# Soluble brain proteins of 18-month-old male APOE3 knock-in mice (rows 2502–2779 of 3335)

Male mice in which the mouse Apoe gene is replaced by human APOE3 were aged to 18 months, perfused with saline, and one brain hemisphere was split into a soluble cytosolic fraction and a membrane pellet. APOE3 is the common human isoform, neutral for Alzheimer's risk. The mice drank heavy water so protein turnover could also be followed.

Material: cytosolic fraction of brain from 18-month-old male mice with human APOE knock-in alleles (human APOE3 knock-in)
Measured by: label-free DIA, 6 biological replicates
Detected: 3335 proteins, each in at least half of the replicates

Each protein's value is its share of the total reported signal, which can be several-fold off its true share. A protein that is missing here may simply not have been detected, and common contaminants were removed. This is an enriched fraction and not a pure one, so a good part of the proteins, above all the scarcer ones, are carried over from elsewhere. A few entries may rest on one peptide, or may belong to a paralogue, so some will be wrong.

Prrt1 [O35449]: 30 ppm, annotated in: cell membrane and synapse; Manf [Q9CXI5]: 30 ppm, annotated in: secreted and endoplasmic reticulum; Myadm [O35682]: 30 ppm, annotated in: membrane; Dhcr7 [O88455]: 30 ppm, seen in 3 of 6, annotated in: endoplasmic reticulum; Slc44a2 [Q8BY89]: 30 ppm, annotated in: cell membrane and mitochondrion; Ccdc93 [Q7TQK5]: 30 ppm, annotated in: early endosome; Tmem163 [Q8C996]: 30 ppm, annotated in: cytoplasmic vesicle and secretory vesicle; Yjefn3 [F6W8I0]: 29 ppm; Psip1 [Q99JF8]: 29 ppm, annotated in: nucleus; Eif2b1 [Q99LC8]: 29 ppm, annotated in: cytoplasm and cytosol; Dag1 [Q62165]: 29 ppm, annotated in: secreted and extracellular space; Camsap3 [Q80VC9]: 29 ppm, annotated in: cytoplasm and cytoskeleton; Srrm2 [Q8BTI8]: 29 ppm, annotated in: nucleus; Pik3c3 [Q6PF93]: 29 ppm, annotated in: midbody and late endosome; Preb [Q9WUQ2]: 29 ppm, annotated in: endoplasmic reticulum and nucleus; Hectd1 [Q69ZR2]: 29 ppm; Smpd3 [Q9JJY3]: 29 ppm, seen in 3 of 6, annotated in: Golgi and cell membrane; Kif3a [P28741]: 29 ppm, annotated in: cytoplasm and cytoskeleton; Trim9 [Q8C7M3]: 29 ppm, annotated in: cytoplasm and cell projection; Nubp2 [Q9R061]: 29 ppm, seen in 3 of 6, annotated in: nucleus and cytoplasm; Dpp9 [Q8BVG4]: 29 ppm, annotated in: cytoplasm and cytosol; Pdlim1 [O70400]: 29 ppm, annotated in: cytoplasm and cytoskeleton; Ythdf3 [Q8BYK6]: 29 ppm, annotated in: cytoplasm and cytosol; Tbc1d9b [Q5SVR0]: 29 ppm, annotated in: membrane; Plxnb2 [B2RXS4]: 29 ppm, annotated in: cell membrane; Ndufa8 [Q9DCJ5]: 29 ppm, annotated in: mitochondrion; Sardh [Q99LB7]: 29 ppm, annotated in: mitochondrion; Vma21 [Q78T54]: 29 ppm, seen in 3 of 6, annotated in: endoplasmic reticulum and cytoplasmic vesicle; Itpk1 [Q8BYN3]: 29 ppm, seen in 3 of 6.
Carmil2 [Q3V3V9]: 28 ppm, annotated in: cytoplasm and cytoskeleton; Ppp1r12c [Q3UMT1]: 28 ppm, seen in 3 of 6, annotated in: cytoplasm and cytoskeleton; Sec14l4 [Q8R0F9]: 28 ppm, seen in 3 of 6; Ssbp1 [Q9CYR0]: 28 ppm, annotated in: mitochondrion; Maob [Q8BW75]: 28 ppm, annotated in: mitochondrion; Rae1 [Q8C570]: 28 ppm, annotated in: cytoplasm and nucleus; Aida [Q8C4Q6]: 28 ppm; H2az1 [P0C0S6]: 28 ppm, annotated in: nucleus and chromosome; Fto [Q8BGW1]: 28 ppm, annotated in: nucleus and cytoplasm; Eng [Q63961]: 28 ppm, seen in 3 of 6, annotated in: cell membrane; Memo1 [Q91VH6]: 28 ppm; Lsm6 [P62313]: 28 ppm, annotated in: cytoplasm and nucleus; Cenpl [Q3U3S3]: 28 ppm, seen in 3 of 6, annotated in: nucleus and chromosome; Hnmt [Q91VF2]: 28 ppm, seen in 5 of 6, annotated in: cytoplasm; Jup [Q02257]: 28 ppm, annotated in: cell junction and adherens junction; Skt [A2AQ25]: 28 ppm, annotated in: cytoplasm and cytoskeleton; Matk [P41242]: 28 ppm, annotated in: cytoplasm and membrane; Mtnd5 [P03921]: 28 ppm, annotated in: mitochondrion; Clcn4 [Q61418]: 28 ppm, seen in 3 of 6, annotated in: early endosome membrane and late endosome membrane; Exoc5 [Q3TPX4]: 28 ppm, seen in 3 of 6, annotated in: cytoplasm and midbody; Nck1 [Q99M51]: 28 ppm, seen in 3 of 6, annotated in: cytoplasm and endoplasmic reticulum; Pkig [O70139]: 28 ppm; Vwa8 [Q8CC88]: 28 ppm, seen in 3 of 6, annotated in: mitochondrion; Cmip [Q9D486]: 28 ppm, annotated in: nucleus and cytoplasm; Dctn6 [Q9WUB4]: 28 ppm, seen in 5 of 6, annotated in: cytoplasm and cytoskeleton; Fam169a [Q5XG69]: 28 ppm, annotated in: nucleus; Stat5b [P42232]: 27 ppm, annotated in: cytoplasm and nucleus; Slc7a5 [Q9Z127]: 27 ppm, annotated in: apical cell membrane and cell membrane; Snf8 [Q9CZ28]: 27 ppm, annotated in: cytoplasm and endosome membrane.
Pgm2 [Q7TSV4]: 27 ppm, annotated in: cytoplasm and cytosol; Pitrm1 [Q8K411]: 27 ppm, annotated in: mitochondrion; Rin1 [Q921Q7]: 27 ppm, annotated in: cytoplasm and membrane; Nt5c3b [Q3UFY7]: 27 ppm, seen in 3 of 6, annotated in: cytoplasm; Mast3 [Q3U214]: 27 ppm, seen in 3 of 6, annotated in: cytoplasm; Nudt12 [Q9DCN1]: 27 ppm, seen in 3 of 6, annotated in: cytoplasm and peroxisome; Sec16a [E9QAT4]: 27 ppm, annotated in: endoplasmic reticulum and Golgi; Rasgrf2 [P70392]: 27 ppm, annotated in: cytoplasm and cell membrane; Rabggtb [P53612]: 27 ppm; Oxsm [Q9D404]: 27 ppm, annotated in: mitochondrion; Arl6 [O88848]: 27 ppm, annotated in: cell projection and cilium membrane; Paox [Q8C0L6]: 27 ppm, seen in 3 of 6, annotated in: peroxisome and cytoplasm; Sdr39u1 [Q5M8N4]: 27 ppm; Pum1 [Q80U78]: 27 ppm, annotated in: cytoplasm and p-body; Cds1 [P98191]: 27 ppm, seen in 3 of 6, annotated in: endoplasmic reticulum; Apba1 [B2RUJ5]: 27 ppm, annotated in: cytoplasm and perinuclear region; Macrod2 [Q3UYG8]: 26 ppm, seen in 5 of 6, annotated in: nucleus; Ccsap [Q8QZT2]: 26 ppm, seen in 4 of 6, annotated in: cytoplasm and cytoskeleton; Ppp1r12b [Q8BG95]: 26 ppm, seen in 3 of 6, annotated in: cytoplasm and cytoskeleton; Tubgcp2 [Q921G8]: 26 ppm, annotated in: cytoplasm and cytoskeleton; Tp53rkb [Q99PW4]: 26 ppm, annotated in: nucleus; Uros [P51163]: 26 ppm, seen in 3 of 6, annotated in: cytoplasm and cytosol; Scn4b [Q7M729]: 26 ppm, seen in 3 of 6, annotated in: cell membrane; Pir [Q9D711]: 26 ppm, annotated in: nucleus and cytoplasm; Fgg [Q8VCM7]: 26 ppm, annotated in: secreted; Pde12 [Q3TIU4]: 26 ppm, seen in 3 of 6, annotated in: mitochondrion; Rilpl1 [Q9JJC6]: 26 ppm, annotated in: cytoplasm and cytosol; Snrpe [P62305]: 26 ppm, seen in 3 of 6, annotated in: cytoplasm and cytosol; Rps28 [P62858]: 26 ppm, seen in 3 of 6, annotated in: cytoplasm and cytosol.
Prrt3 [Q6PE13]: 26 ppm, annotated in: membrane; Cdc42bpa [Q3UU96]: 26 ppm, annotated in: cytoplasm and cell projection; Crat [P47934]: 26 ppm, annotated in: endoplasmic reticulum and peroxisome; Atg5 [Q99J83]: 26 ppm, annotated in: cytoplasm and preautophagosomal structure membrane; Mrtfb [P59759]: 26 ppm, annotated in: nucleus; Srp54 [P14576]: 26 ppm, annotated in: nucleus and cytoplasm; Kcna1 [P16388]: 26 ppm, annotated in: cell membrane and cell projection; Uqcrfs1 [Q9CR68]: 26 ppm, annotated in: mitochondrion; Chat [Q03059]: 26 ppm; Slc39a7 [Q31125]: 26 ppm, annotated in: endoplasmic reticulum and Golgi; Ppp6r1 [Q7TSI3]: 26 ppm, annotated in: cytoplasm; Bcl2l1 [Q64373]: 26 ppm, seen in 3 of 6, annotated in: mitochondrion and nucleus; Golph3 [Q9CRA5]: 26 ppm, annotated in: Golgi and mitochondrion; Gosr2 [O35166]: 25 ppm, annotated in: Golgi and endoplasmic reticulum; Ripor1 [Q68FE6]: 25 ppm, annotated in: cytoplasm and Golgi; Purg [Q8R4E6]: 25 ppm, seen in 3 of 6, annotated in: nucleus; Cmtr1 [Q9DBC3]: 25 ppm, annotated in: nucleus; Sec61b [Q9CQS8]: 25 ppm, annotated in: endoplasmic reticulum; Gipc1 [Q9Z0G0]: 25 ppm, annotated in: cytoplasm and membrane; Acp6 [Q8BP40]: 25 ppm, seen in 3 of 6, annotated in: mitochondrion; Faf1 [P54731]: 25 ppm, seen in 3 of 6, annotated in: nucleus; Tpbg [Q9Z0L0]: 25 ppm, annotated in: cell membrane; Gbf1 [Q6DFZ1]: 25 ppm, annotated in: Golgi and endoplasmic reticulum; Bcar1 [Q61140]: 25 ppm, annotated in: cell junction and focal adhesion; Ctsa [P16675]: 25 ppm, seen in 3 of 6, annotated in: lysosome; Rp2 [Q9EPK2]: 25 ppm, annotated in: cell membrane and cell projection; Cfdp1 [O88271]: 25 ppm, annotated in: chromosome and centromere; Fuom [Q8R2K1]: 25 ppm; Sbds [P70122]: 25 ppm, seen in 3 of 6, annotated in: cytoplasm and nucleus.
Slc7a10 [P63115]: 25 ppm, annotated in: cell membrane; Kcmf1 [Q80UY2]: 25 ppm, annotated in: cytoplasm and late endosome; Fbxo44 [Q8BK26]: 25 ppm; Sdsl [Q8R238]: 25 ppm, seen in 3 of 6; Hip1 [Q8VD75]: 25 ppm, seen in 3 of 6, annotated in: cytoplasm and nucleus; Npepl1 [Q6NSR8]: 25 ppm; Naprt [Q8CC86]: 25 ppm, annotated in: cytoplasm and cytosol; Lmtk3 [Q5XJV6]: 25 ppm, annotated in: membrane and cell projection; Atg4b [Q8BGE6]: 25 ppm, annotated in: cytoplasm and cytosol; Lactb2 [Q99KR3]: 25 ppm, annotated in: mitochondrion; Ccdc47 [Q9D024]: 25 ppm, annotated in: endoplasmic reticulum and rough endoplasmic reticulum membrane; Birc6 [O88738]: 25 ppm, annotated in: Golgi and endosome; Tmem167a [Q9CR64]: 25 ppm, seen in 5 of 6, annotated in: Golgi; Cbr4 [Q91VT4]: 24 ppm, seen in 3 of 6, annotated in: mitochondrion; Vps26c [O35075]: 24 ppm, seen in 3 of 6, annotated in: endosome; Aifm1 [Q9Z0X1]: 24 ppm, seen in 3 of 6, annotated in: mitochondrion and cytoplasm; Mob4 [Q6PEB6]: 24 ppm, annotated in: cytoplasm and perinuclear region; Lyplal1 [Q3UFF7]: 24 ppm, annotated in: cytoplasm and cytosol; Kifbp [Q6ZPU9]: 24 ppm, seen in 3 of 6, annotated in: cytoplasm and cytoskeleton; Arhgap21 [Q6DFV3]: 24 ppm, annotated in: Golgi and cell junction; Slc7a11 [Q9WTR6]: 24 ppm, annotated in: cell membrane and cell projection; Acap2 [Q6ZQK5]: 24 ppm, annotated in: endosome membrane and cell membrane; Lpcat4 [Q6NVG1]: 24 ppm, seen in 3 of 6, annotated in: endoplasmic reticulum; Hmgb2 [P30681]: 24 ppm, annotated in: nucleus and chromosome; Mri1 [Q9CQT1]: 24 ppm, annotated in: cytoplasm and nucleus; Clasp1 [Q80TV8]: 24 ppm, annotated in: cytoplasm and cytoskeleton; Pkhd1l1 [Q80ZA4]: 24 ppm, seen in 3 of 6, annotated in: membrane and cell projection; Tmco1 [Q921L3]: 24 ppm, seen in 4 of 6, annotated in: endoplasmic reticulum and Golgi; Acsl1 [P41216]: 24 ppm, seen in 3 of 6, annotated in: mitochondrion and peroxisome.
Pcsk1n [Q9QXV0]: 24 ppm, annotated in: secreted and Golgi; As3mt [Q91WU5]: 24 ppm, seen in 3 of 6, annotated in: cytoplasm and cytosol; Fyn [P39688]: 24 ppm, annotated in: cytoplasm and nucleus; Galnt16 [Q9JJ61]: 24 ppm, annotated in: Golgi; Htra2 [Q9JIY5]: 24 ppm, seen in 3 of 6, annotated in: mitochondrion; Tsc1 [Q9EP53]: 24 ppm, annotated in: lysosome and cytoplasm; Bpifb9a [Q80XI7]: 24 ppm, seen in 3 of 6, annotated in: secreted; Ppip5k1 [A2ARP1]: 23 ppm, annotated in: cytoplasm and cytosol; Uqcrq [Q9CQ69]: 23 ppm, annotated in: mitochondrion; Eef1akmt2 [Q9D853]: 23 ppm, annotated in: cytoplasm and nucleus; Ptp4a1 [Q63739]: 23 ppm, annotated in: cell membrane and early endosome; Penk [P22005]: 23 ppm, annotated in: cytoplasmic vesicle and secretory vesicle; Gprc5b [Q923Z0]: 23 ppm, annotated in: cell membrane and cytoplasmic vesicle membrane; Bcr [Q6PAJ1]: 23 ppm, annotated in: postsynaptic density and cell projection; Kazn [Q69ZS8]: 23 ppm, annotated in: cell junction and nucleus; Ptpn5 [P54830]: 23 ppm, annotated in: endoplasmic reticulum and cytoplasm; Rftn2 [Q8CHX7]: 23 ppm, annotated in: cell membrane; Phaf1 [Q922R1]: 23 ppm, annotated in: cytoplasm and preautophagosomal structure; Mark3 [Q03141]: 23 ppm, annotated in: cell membrane and cell projection; Sf3b1 [Q99NB9]: 23 ppm, annotated in: nucleus; Dhx9 [O70133]: 23 ppm, annotated in: nucleus and nucleoplasm; Dhx30 [Q99PU8]: 23 ppm, annotated in: cytoplasm and mitochondrion; Lgi3 [Q8K406]: 23 ppm, annotated in: secreted and cytoplasmic vesicle; Slc23a2 [Q9EPR4]: 23 ppm, annotated in: cell membrane; Luzp1 [Q8R4U7]: 23 ppm, annotated in: cytoplasm and cytoskeleton; Stum [Q0VBF8]: 23 ppm, annotated in: membrane; Dis3l2 [Q8CI75]: 23 ppm, annotated in: cytoplasm and p-body; Apba2 [P98084]: 23 ppm, seen in 3 of 6; Q8C3W1 (Uncharacterized protein C1orf198 homolog): 23 ppm, annotated in: cytoplasm.
Erap1 [Q9EQH2]: 23 ppm, annotated in: endoplasmic reticulum; Smarcc2 [Q6PDG5]: 23 ppm, annotated in: nucleus; Rcn2 [Q8BP92]: 23 ppm, annotated in: endoplasmic reticulum; Aplp1 [Q03157]: 23 ppm, annotated in: cell membrane and cytoplasm; Esyt1 [Q3U7R1]: 23 ppm, annotated in: endoplasmic reticulum and cell membrane; Camlg [P49070]: 23 ppm, seen in 4 of 6, annotated in: endoplasmic reticulum; Ankrd28 [Q505D1]: 23 ppm, seen in 3 of 6, annotated in: nucleus and nucleoplasm; Clec4g [Q8BNX1]: 23 ppm, seen in 3 of 6, annotated in: cell membrane; Rragb [Q6NTA4]: 22 ppm, seen in 3 of 6, annotated in: cytoplasm and lysosome; Gabarapl1 [Q8R3R8]: 22 ppm, annotated in: cytoplasmic vesicle and autophagosome; Spryd7 [Q3TFQ1]: 22 ppm, seen in 3 of 6; Mcrip1 [Q3UGS4]: 22 ppm, annotated in: nucleus and cytoplasm; H2ax [P27661]: 22 ppm, seen in 5 of 6, annotated in: nucleus and chromosome; Tmem14c [Q9CQN6]: 22 ppm, annotated in: mitochondrion; Itm2b [O89051]: 22 ppm, annotated in: Golgi and cell membrane; Cacng8 [Q8VHW2]: 22 ppm, annotated in: cell membrane and postsynaptic density membrane; Krt8 [P11679]: 22 ppm, seen in 3 of 6, annotated in: cytoplasm and nucleus; Golga3 [P55937]: 22 ppm, seen in 5 of 6, annotated in: cytoplasm and Golgi; Gria3 [Q9Z2W9]: 22 ppm, annotated in: cell membrane and postsynaptic cell membrane; Elp4 [Q9ER73]: 22 ppm, annotated in: cytoplasm and nucleus; Vps25 [Q9CQ80]: 22 ppm, seen in 3 of 6, annotated in: cytoplasm and endosome membrane; Zswim7 [Q9CWQ2]: 22 ppm, seen in 3 of 6, annotated in: nucleus; Eefsec [Q9JHW4]: 22 ppm, annotated in: cytoplasm and nucleus; Sntb1 [Q99L88]: 22 ppm, annotated in: cell membrane and sarcolemma; Bltp3b [A2RSJ4]: 22 ppm, annotated in: cytoplasm and cytosol; Mapk9 [Q9WTU6]: 22 ppm, seen in 3 of 6, annotated in: cytoplasm and nucleus; Mb [P04247]: 22 ppm, seen in 5 of 6, annotated in: cytoplasm and sarcoplasm; Arpp19 [P56212]: 22 ppm, seen in 3 of 6, annotated in: cytoplasm; Rpl28 [P41105]: 22 ppm, seen in 3 of 6, annotated in: cytoplasm.
Osbpl9 [A2A8Z1]: 22 ppm, seen in 3 of 6, annotated in: late endosome membrane and Golgi; Fnbp1 [Q80TY0]: 22 ppm, seen in 5 of 6, annotated in: cytoplasm and cytoskeleton; Rims1 [Q99NE5]: 21 ppm, seen in 5 of 6, annotated in: cell membrane and synapse; Serpina3m [Q03734]: 21 ppm, annotated in: secreted; Nudt9 [Q8BVU5]: 21 ppm, seen in 3 of 6, annotated in: mitochondrion; Stat1 [P42225]: 21 ppm, seen in 3 of 6, annotated in: cytoplasm and nucleus; Ptpra [P18052]: 21 ppm, seen in 3 of 6, annotated in: cell membrane and cell junction; Naa25 [Q8BWZ3]: 21 ppm, seen in 3 of 6, annotated in: cytoplasm; Syt3 [O35681]: 21 ppm, annotated in: cell membrane and cytoplasmic vesicle; Paqr4 [Q9JJE4]: 21 ppm, annotated in: Golgi; Dnajb4 [Q9D832]: 21 ppm, seen in 3 of 6, annotated in: cytoplasm and cell membrane; Nudt21 [Q9CQF3]: 21 ppm, seen in 3 of 6, annotated in: nucleus and cytoplasm; Adi1 [Q99JT9]: 21 ppm, seen in 3 of 6, annotated in: cytoplasm and nucleus; Nup155 [Q99P88]: 21 ppm, seen in 3 of 6, annotated in: nucleus and nuclear pore complex; Ston2 [Q8BZ60]: 21 ppm, seen in 3 of 6, annotated in: cytoplasm and membrane; Cpne2 [P59108]: 21 ppm, annotated in: cytoplasm and nucleus; Ap1s1 [P61967]: 21 ppm, seen in 3 of 6, annotated in: Golgi and cytoplasmic vesicle membrane; Stx2 [Q00262]: 21 ppm, seen in 3 of 6, annotated in: membrane; Serpinh1 [P19324]: 21 ppm, annotated in: endoplasmic reticulum; Agtpbp1 [Q641K1]: 21 ppm, annotated in: cytoplasm and cytosol; Ufl1 [Q8CCJ3]: 21 ppm, annotated in: endoplasmic reticulum and cytoplasm; Syne1 [Q6ZWR6]: 21 ppm, seen in 3 of 6, annotated in: nucleus and cytoplasm; Nt5m [Q8VCE6]: 21 ppm, annotated in: mitochondrion; Rlbp1 [Q9Z275]: 21 ppm, seen in 3 of 6, annotated in: cytoplasm; Snrpb [P27048]: 21 ppm, seen in 3 of 6, annotated in: cytoplasm and cytosol; Zdhhc17 [Q80TN5]: 21 ppm, seen in 3 of 6, annotated in: Golgi and cytoplasmic vesicle membrane; Abl2 [Q4JIM5]: 21 ppm, annotated in: cytoplasm and cytoskeleton; Gls2 [Q571F8]: 21 ppm, seen in 3 of 6, annotated in: mitochondrion; Clstn1 [Q9EPL2]: 21 ppm, annotated in: postsynaptic cell membrane and endoplasmic reticulum.
Itch [Q8C863]: 21 ppm, seen in 3 of 6, annotated in: cell membrane and cytoplasm; Qki [Q9QYS9]: 21 ppm, seen in 3 of 6, annotated in: cytoplasm and nucleus; Aftph [Q80WT5]: 21 ppm, annotated in: cytoplasm and perinuclear region; Supt5h [O55201]: 21 ppm, annotated in: nucleus; Prrc1 [Q3UPH1]: 21 ppm, annotated in: Golgi and cytoplasm; Gale [Q8R059]: 21 ppm, seen in 3 of 6; Mindy2 [Q6PDI6]: 21 ppm; Exoc2 [Q9D4H1]: 21 ppm, seen in 3 of 6, annotated in: midbody and midbody ring; Znf207 [Q9JMD0]: 21 ppm, annotated in: nucleus and chromosome; Sparc [P07214]: 21 ppm, annotated in: secreted and extracellular space; Yif1b [Q9CX30]: 21 ppm, annotated in: endoplasmic reticulum and Golgi; Adpgk [Q8VDL4]: 20 ppm, seen in 3 of 6, annotated in: secreted; Trpv2 [Q9WTR1]: 20 ppm, annotated in: cell membrane and cytoplasm; Anln [Q8K298]: 20 ppm, seen in 3 of 6, annotated in: nucleus and cytoplasm; Cyp2d11 [P24457]: 20 ppm, annotated in: endoplasmic reticulum and microsome membrane; Agap1 [Q8BXK8]: 20 ppm, annotated in: cytoplasm; Pgap1 [Q3UUQ7]: 20 ppm, annotated in: endoplasmic reticulum; Ubr3 [Q5U430]: 20 ppm, seen in 3 of 6, annotated in: membrane; Sf3b4 [Q8QZY9]: 20 ppm, annotated in: nucleus; Vim [P20152]: 20 ppm, seen in 3 of 6, annotated in: cytoplasm and cytoskeleton; Osbpl6 [Q8BXR9]: 20 ppm, seen in 3 of 6, annotated in: nucleus and cytoplasm; Diaph1 [O08808]: 20 ppm, annotated in: cell membrane and cell projection; Cutc [Q9D8X1]: 20 ppm, annotated in: cytoplasm and nucleus; Pip4p2 [Q9CZX7]: 20 ppm, annotated in: late endosome membrane and lysosome; Them6 [Q80ZW2]: 20 ppm, seen in 3 of 6, annotated in: secreted; Vamp4 [O70480]: 20 ppm, annotated in: Golgi; Tusc2 [Q9WVF8]: 20 ppm, seen in 3 of 6; Sfxn5 [Q925N0]: 20 ppm, annotated in: mitochondrion; Heatr5b [Q8C547]: 20 ppm, annotated in: cytoplasm and perinuclear region.
Ctss [O70370]: 20 ppm, seen in 3 of 6, annotated in: lysosome and secreted; Wdr26 [Q8C6G8]: 20 ppm, annotated in: cytoplasm and nucleus; Ces1c [P23953]: 20 ppm, seen in 5 of 6, annotated in: endoplasmic reticulum; Efr3a [Q8BG67]: 20 ppm, annotated in: cell membrane and cytoplasm; Phyhd1 [Q9DB26]: 20 ppm; Carns1 [Q6ZPS2]: 20 ppm; Tbcel [Q8C5W3]: 20 ppm, seen in 3 of 6, annotated in: cytoplasm and cytoskeleton; Ttc9b [Q9D6E4]: 20 ppm; Rabgap1l [A6H6A9]: 19 ppm, annotated in: early endosome and Golgi; Arf2 [Q8BSL7]: 19 ppm, annotated in: Golgi; Nacad [Q5SWP3]: 19 ppm, annotated in: cytoplasm and nucleus; Capn5 [O08688]: 19 ppm; Lysmd2 [Q9D7V2]: 19 ppm; Des [P31001]: 19 ppm, seen in 3 of 6, annotated in: cytoplasm and myofibril; Trim23 [Q8BGX0]: 19 ppm, seen in 3 of 6, annotated in: cytoplasm and endomembrane system; Cox6a1 [P43024]: 19 ppm, annotated in: mitochondrion; Atp5f1d [Q9D3D9]: 19 ppm, annotated in: mitochondrion.